## CHLRE_13g576760v5 – Uncharacterized protein, Chlamydomonas reinhardtii

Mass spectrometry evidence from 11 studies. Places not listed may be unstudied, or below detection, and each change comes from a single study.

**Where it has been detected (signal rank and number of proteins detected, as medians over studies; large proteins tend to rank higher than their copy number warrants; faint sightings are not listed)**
- cultured cells: rank 1300 of 3400 (9 studies, middle half 1100 to 1600)

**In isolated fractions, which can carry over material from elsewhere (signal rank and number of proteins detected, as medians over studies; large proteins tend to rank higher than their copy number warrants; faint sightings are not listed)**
- thylakoids, BN-PAGE gel region: rank 220 of 820 (1 study)

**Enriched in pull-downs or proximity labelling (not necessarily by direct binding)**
- anti-HA pull-downs of plastid ribosomes (uL5c-HA) from Chlamydomonas reinhardtii CC-1690 cells vs anti-HA pull-downs from Chlamydomonas reinhardtii CC-1690 cells without HA-tagged protein; uL5c-HA pull-down vs untagged control, both after 15 min at 40 °C: quantified only in L5-HA 15 min heat (n=3)